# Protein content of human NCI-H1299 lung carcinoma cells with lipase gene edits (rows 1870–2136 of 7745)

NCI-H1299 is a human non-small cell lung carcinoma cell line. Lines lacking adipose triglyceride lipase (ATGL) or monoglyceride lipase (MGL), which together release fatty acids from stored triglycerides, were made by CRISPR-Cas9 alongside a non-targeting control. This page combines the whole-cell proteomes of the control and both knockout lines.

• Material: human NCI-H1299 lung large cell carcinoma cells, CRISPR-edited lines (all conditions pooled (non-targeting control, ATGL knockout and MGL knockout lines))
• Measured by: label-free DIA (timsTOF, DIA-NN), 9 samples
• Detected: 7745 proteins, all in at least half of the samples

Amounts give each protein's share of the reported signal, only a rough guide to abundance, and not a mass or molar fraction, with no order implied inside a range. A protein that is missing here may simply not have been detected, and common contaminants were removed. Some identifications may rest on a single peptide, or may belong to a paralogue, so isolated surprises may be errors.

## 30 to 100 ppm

| gene name | protein |
| --- | --- |
| ABI3BP | Target of Nesh-SH3 |
| ACAA2 | 3-ketoacyl-CoA thiolase, mitochondrial |
| ACOT2 | Acyl-coenzyme A thioesterase 2, mitochondrial |
| ACOT9 | Acyl-coenzyme A thioesterase 9, mitochondrial |
| ACYP1 | Acylphosphatase-1 |
| ADD1 | Alpha-adducin |
| ADGRV1 | Adhesion G-protein coupled receptor V1 |
| ADI1 | Acireductone dioxygenase |
| ADRM1 | Proteasomal ubiquitin receptor ADRM1 |
| AFDN | Afadin |
| AFG3L2 | Mitochondrial inner membrane m-AAA protease component AFG3L2 |
| ALG8 | Dolichyl pyrophosphate Glc1Man9GlcNAc2 alpha-1,3-glucosyltransferase |
| AMPD2 | AMP deaminase 2 |
| ANKFY1 | Rabankyrin-5 |
| AP2A2 | AP-2 complex subunit alpha-2 |
| AP3D1 | AP-3 complex subunit delta-1 |
| AP3S1 | AP-3 complex subunit sigma-1 |
| ARL1 | ADP-ribosylation factor-like protein 1 |
| ARL6IP4 | ADP-ribosylation factor-like protein 6-interacting protein 4 |
| ASPSCR1 | Tether containing UBX domain for GLUT4 |
| ATG5 | Autophagy protein 5 |
| ATL3 | Atlastin-3 |
| ATP5MJ | ATP synthase F(0) complex subunit j, mitochondrial |
| ATP6V1F | V-type proton ATPase subunit F |
| ATXN10 | Ataxin-10 |
| BCKDHB | 2-oxoisovalerate dehydrogenase subunit beta, mitochondrial |
| BPNT1 | 3'(2'),5'-bisphosphate nucleotidase 1 |
| BRAT1 | Integrator complex assembly factor BRAT1 |
| BROX | BRO1 domain-containing protein BROX |
| C1orf122 | Uncharacterized protein C1orf122 |
| C8orf82 | UPF0598 protein C8orf82 |
| CARM1 | Histone-arginine methyltransferase CARM1 |
| CCDC86 | Coiled-coil domain-containing protein 86 |
| CD151 | CD151 antigen |
| CD47 | Leukocyte surface antigen CD47 |
| CDC34 | Ubiquitin-conjugating enzyme E2 R1 |
| CFDP1 | Craniofacial development protein 1 |
| CHMP5 | Charged multivesicular body protein 5 |
| CIAO2B | Cytosolic iron-sulfur assembly component 2B |
| CKS1B | Cyclin-dependent kinases regulatory subunit 1 |
| CLINT1 | Clathrin interactor 1 |
| CLPP | ATP-dependent Clp protease proteolytic subunit, mitochondrial |
| COA6 | Cytochrome c oxidase assembly factor 6 homolog |
| COIL | Coilin |
| COLGALT1 | Procollagen galactosyltransferase 1 |
| COPS5 | COP9 signalosome complex subunit 5 |
| CPSF1 | Cleavage and polyadenylation specificity factor subunit 1 |
| CRTAP | Cartilage-associated protein |
| CTNNA1 | Catenin alpha-1 |
| CUTC | Copper homeostasis protein cutC homolog |
| CWF19L1 | CWF19-like protein 1 |
| CZIB | CXXC motif containing zinc binding protein |
| DAPK3 | Death-associated protein kinase 3 |
| DCAF7 | DDB1- and CUL4-associated factor 7 |
| DDAH1 | N(G),N(G)-dimethylarginine dimethylaminohydrolase 1 |
| DDX41 | Probable ATP-dependent RNA helicase DDX41 |
| DHX16 | Pre-mRNA-splicing factor ATP-dependent RNA helicase DHX16 |
| DNMBP | Dynamin-binding protein |
| DNPEP | Aspartyl aminopeptidase |
| DUS3L | tRNA-dihydrouridine(47) synthase [NAD(P)(+)]-like |
| EGFR | Epidermal growth factor receptor |
| EI24 | Etoposide-induced protein 2.4 homolog |
| EIF2B1 | Translation initiation factor eIF2B subunit alpha |
| EIF4G3 | Eukaryotic translation initiation factor 4 gamma 3 |
| ELP3 | Elongator complex protein 3 |
| EMC2 | ER membrane protein complex subunit 2 |
| EMC8 | ER membrane protein complex subunit 8 |
| ENY2 | Transcription and mRNA export factor ENY2 |
| ERBIN | Erbin |
| ERLIN2 | Erlin-2 |
| EXOSC9 | Exosome complex component RRP45 |
| FAF1 | FAS-associated factor 1 |
| FAH | Fumarylacetoacetase |
| FAHD1 | Oxaloacetate tautomerase FAHD1, mitochondrial |
| FAM136A | Protein FAM136A |
| FAM3C | Protein FAM3C |
| FASTKD5 | FAST kinase domain-containing protein 5, mitochondrial |
| FBXL18 | F-box/LRR-repeat protein 18 |
| FHL2 | Four and a half LIM domains protein 2 |
| FIS1 | Mitochondrial fission 1 protein |
| FOXK1 | Forkhead box protein K1 |
| GADD45GIP1 | Large ribosomal subunit protein mL64 |
| GATAD2A | Transcriptional repressor p66-alpha |
| GATC | Glutamyl-tRNA(Gln) amidotransferase subunit C, mitochondrial |
| GATD1 | Glutamine amidotransferase-like class 1 domain-containing protein 1 |
| GIGYF2 | GRB10-interacting GYF protein 2 |
| GLS | Glutaminase kidney isoform, mitochondrial |
| GMPPB | Mannose-1-phosphate guanylyltransferase catalytic subunit beta |
| GNPNAT1 | Glucosamine 6-phosphate N-acetyltransferase |
| HDGFL2 | Hepatoma-derived growth factor-related protein 2 |
| HELLS | Lymphoid-specific helicase |
| HK2 | Hexokinase-2 |
| HMGN4 | High mobility group nucleosome-binding domain-containing protein 4 |
| HSPA2 | Heat shock-related 70 kDa protein 2 |
| HSPB1 | Heat shock protein beta-1 |
| HTRA2 | Serine protease HTRA2, mitochondrial |
| IGF2R | Cation-independent mannose-6-phosphate receptor |
| ILVBL | 2-hydroxyacyl-CoA lyase 2 |
| IMP4 | U3 small nucleolar ribonucleoprotein protein IMP4 |
| INF2 | Inverted formin-2 |
| IWS1 | Protein IWS1 homolog |
| JMJD6 | Bifunctional arginine demethylase and lysyl-hydroxylase JMJD6 |
| KDM1A | Lysine-specific histone demethylase 1A |
| KTN1 | Kinectin |
| KYAT3 | Kynurenine--oxoglutarate transaminase 3 |
| LARP4 | La-related protein 4 |
| LIMS1 | LIM and senescent cell antigen-like-containing domain protein 1 |
| LLPH | Protein LLP homolog |
| LNPEP | Leucyl-cystinyl aminopeptidase |
| LRRFIP1 | Leucine-rich repeat flightless-interacting protein 1 |
| LSM8 | U6 snRNA-associated Sm-like protein LSm8 |
| MAGT1 | Dolichyl-diphosphooligosaccharide--protein glycosyltransferase subunit MAGT1 |
| MAP7D1 | MAP7 domain-containing protein 1 |
| MDP1 | Magnesium-dependent phosphatase 1 |
| MMAB | Corrinoid adenosyltransferase MMAB |
| MRI1 | Methylthioribose-1-phosphate isomerase |
| MRM3 | rRNA methyltransferase 3, mitochondrial |
| MRPL18 | Large ribosomal subunit protein uL18m |
| MRPL22 | Large ribosomal subunit protein uL22m |
| MRPL27 | Large ribosomal subunit protein bL27m |
| MRPL34 | Large ribosomal subunit protein bL34m |
| MRPL37 | Large ribosomal subunit protein mL37 |
| MRPL38 | Large ribosomal subunit protein mL38 |
| MRPS17 | Small ribosomal subunit protein uS17m |
| MRPS31 | Small ribosomal subunit protein mS31 |
| MRPS9 | Small ribosomal subunit protein uS9m |
| MT2A | Metallothionein-2 |
| NAA50 | N-alpha-acetyltransferase 50 |
| NAPG | Gamma-soluble NSF attachment protein |
| NCKAP1 | Nck-associated protein 1 |
| NCLN | BOS complex subunit NCLN |
| NCOA5 | Nuclear receptor coactivator 5 |
| NDUFA11 | NADH dehydrogenase [ubiquinone] 1 alpha subcomplex subunit 11 |
| NDUFA3 | NADH dehydrogenase [ubiquinone] 1 alpha subcomplex subunit 3 |
| NDUFA6 | NADH dehydrogenase [ubiquinone] 1 alpha subcomplex subunit 6 |
| NDUFB6 | NADH dehydrogenase [ubiquinone] 1 beta subcomplex subunit 6 |
| NDUFB9 | NADH dehydrogenase [ubiquinone] 1 beta subcomplex subunit 9 |
| NECAP2 | Adaptin ear-binding coat-associated protein 2 |
| NECTIN2 | Nectin-2 |
| NEDD4 | E3 ubiquitin-protein ligase NEDD4 |
| NIP7 | 60S ribosome subunit biogenesis protein NIP7 homolog |
| NIT2 | Omega-amidase NIT2 |
| NMD3 | 60S ribosomal export protein NMD3 |
| NOL11 | Nucleolar protein 11 |
| NOP53 | Ribosome biogenesis protein NOP53 |
| NQO2 | Ribosyldihydronicotinamide dehydrogenase [quinone] |
| NRM | Nurim |
| NT5C2 | Cytosolic purine 5'-nucleotidase |
| NUDT3 | Diphosphoinositol polyphosphate phosphohydrolase 1 |
| NUP160 | Nuclear pore complex protein Nup160 |
| NUP37 | Nucleoporin Nup37 |
| NUP85 | Nuclear pore complex protein Nup85 |
| OPA1 | Dynamin-like GTPase OPA1, mitochondrial |
| OSBP | Oxysterol-binding protein 1 |
| PDXDC1 | Pyridoxal-dependent decarboxylase domain-containing protein 1 |
| PGP | Glycerol-3-phosphate phosphatase |
| PIN1 | Peptidyl-prolyl cis-trans isomerase NIMA-interacting 1 |
| PITHD1 | PITH domain-containing protein 1 |
| PKN2 | Serine/threonine-protein kinase N2 |
| PLAA | Phospholipase A-2-activating protein |
| PLCB4 | 1-phosphatidylinositol 4,5-bisphosphate phosphodiesterase beta-4 |
| PLS1 | Plastin-1 |
| PMPCA | Mitochondrial-processing peptidase subunit alpha |
| POLD2 | DNA polymerase delta subunit 2 |
| POLDIP3 | Polymerase delta-interacting protein 3 |
| POLR2A | DNA-directed RNA polymerase II subunit RPB1 |
| POLR2E | DNA-directed RNA polymerases I, II, and III subunit RPABC1 |
| POLR2F | DNA-directed RNA polymerases I, II, and III subunit RPABC2 |
| PPP1R10 | Serine/threonine-protein phosphatase 1 regulatory subunit 10 |
| PRIM1 | DNA primase small subunit |
| PRKACA | cAMP-dependent protein kinase catalytic subunit alpha |
| PRPF38A | Pre-mRNA-splicing factor 38A |
| PRRC2C | Protein PRRC2C |
| PTK2 | Focal adhesion kinase 1 |
| PTTG1/PTTG2 | Securin |
| PUM1 | Pumilio homolog 1 |
| PYCR1 | Pyrroline-5-carboxylate reductase 1, mitochondrial |
| RAB3D | Ras-related protein Rab-3D |
| RAB8A | Ras-related protein Rab-8A |
| RAD18 | E3 ubiquitin-protein ligase RAD18 |
| RAE1 | mRNA export factor RAE1 |
| RALB | Ras-related protein Ral-B |
| RASA1 | Ras GTPase-activating protein 1 |
| RBM12B | RNA-binding protein 12B |
| RBM17 | Splicing factor 45 |
| RBM22 | Pre-mRNA-splicing factor RBM22 |
| RBM27 | RNA-binding protein 27 |
| RBMS1 | RNA-binding motif, single-stranded-interacting protein 1 |
| RFC1 | Replication factor C subunit 1 |
| RGS10 | Regulator of G-protein signaling 10 |
| RIC8A | Chaperone Ric-8A |
| RPE | Ribulose-phosphate 3-epimerase |
| RPF2 | Ribosome production factor 2 homolog |
| RPL7L1 | Ribosomal protein uL30-like |
| RPP25L | Ribonuclease P protein subunit p25-like protein |
| RPP38 | Ribonuclease P protein subunit p38 |
| RPS6KB1 | Ribosomal protein S6 kinase beta-1 |
| RRAGA | Ras-related GTP-binding protein A |
| RRP15 | RRP15-like protein |
| RRP1B | Ribosomal RNA processing protein 1 homolog B |
| RTCA | RNA 3'-terminal phosphate cyclase |
| RTN3 | Reticulon-3 |
| SARS2 | Serine--tRNA ligase, mitochondrial |
| SCCPDH | Saccharopine dehydrogenase-like oxidoreductase |
| SCO1 | Protein SCO1 homolog, mitochondrial |
| SCRIB | Protein scribble homolog |
| SCYL1 | N-terminal kinase-like protein |
| SLC16A3 | Monocarboxylate transporter 4 |
| SLC25A22 | Mitochondrial glutamate carrier 1 |
| SLC27A4 | Long-chain fatty acid transport protein 4 |
| SLC35B2 | Adenosine 3'-phospho 5'-phosphosulfate transporter 1 |
| SLC7A5 | Large neutral amino acids transporter small subunit 1 |
| SMARCC1 | SWI/SNF complex subunit SMARCC1 |
| SMN1 | Survival motor neuron protein |
| SNRPF | Small nuclear ribonucleoprotein F |
| SPAG5 | Sperm-associated antigen 5 |
| SPTLC1 | Serine palmitoyltransferase 1 |
| SSU72 | RNA polymerase II subunit A C-terminal domain phosphatase SSU72 |
| STK24 | Serine/threonine-protein kinase 24 |
| STXBP3 | Syntaxin-binding protein 3 |
| SYMPK | Symplekin |
| TBCE | Tubulin-specific chaperone E |
| TEX264 | Testis-expressed protein 264 |
| TFB1M | Dimethyladenosine transferase 1, mitochondrial |
| THG1L | Probable tRNA(His) guanylyltransferase |
| THOC3 | THO complex subunit 3 |
| TMCO1 | Calcium load-activated calcium channel |
| TMEM11 | Transmembrane protein 11, mitochondrial |
| TMEM128 | Transmembrane protein 128 |
| TMEM205 | Transmembrane protein 205 |
| TMEM214 | Transmembrane protein 214 |
| TMEM97 | Sigma intracellular receptor 2 |
| TOMM7 | Mitochondrial import receptor subunit TOM7 homolog |
| TP53BP1 | TP53-binding protein 1 |
| TRMT10C | tRNA methyltransferase 10 homolog C |
| TRPV2 | Transient receptor potential cation channel subfamily V member 2 |
| TTK | Dual specificity protein kinase TTK |
| TXLNA | Alpha-taxilin |
| UBAP2 | Ubiquitin-associated protein 2 |
| UBE2R2 | Ubiquitin-conjugating enzyme E2 R2 |
| UBLCP1 | Ubiquitin-like domain-containing CTD phosphatase 1 |
| UBR7 | Putative E3 ubiquitin-protein ligase UBR7 |
| UCHL3 | Ubiquitin carboxyl-terminal hydrolase isozyme L3 |
| UNG | Uracil-DNA glycosylase |
| USP7 | Ubiquitin carboxyl-terminal hydrolase 7 |
| USP8 | Ubiquitin carboxyl-terminal hydrolase 8 |
| USP9X | Ubiquitin carboxyl-terminal hydrolase 9X |
| UTP15 | U3 small nucleolar RNA-associated protein 15 homolog |
| UTP20 | Small subunit processome component 20 homolog |
| VAMP3 | Vesicle-associated membrane protein 3 |
| VMP1 | Vacuole membrane protein 1 |
| VPS13A | Intermembrane lipid transfer protein VPS13A |
| VPS36 | Vacuolar protein-sorting-associated protein 36 |
| WDR12 | Ribosome biogenesis protein WDR12 |
| WRNIP1 | ATPase WRNIP1 |
| XPOT | Exportin-T |
| XRCC3 | DNA repair protein XRCC3 |
| YKT6 | Synaptobrevin homolog YKT6 |
| YME1L1 | ATP-dependent zinc metalloprotease YME1L1 |
| ZC3H14 | Zinc finger CCCH domain-containing protein 14 |
| ZC3H7B | Zinc finger CCCH domain-containing protein 7B |
| ZC3HC1 | Zinc finger C3HC-type protein 1 |
| ZNF428 | Zinc finger protein 428 |
| ZNF593 | Zinc finger protein 593 |
| ZNF638 | Zinc finger protein 638 |
| ZRANB2 | Zinc finger Ran-binding domain-containing protein 2 |
| ZW10 | Centromere/kinetochore protein zw10 homolog |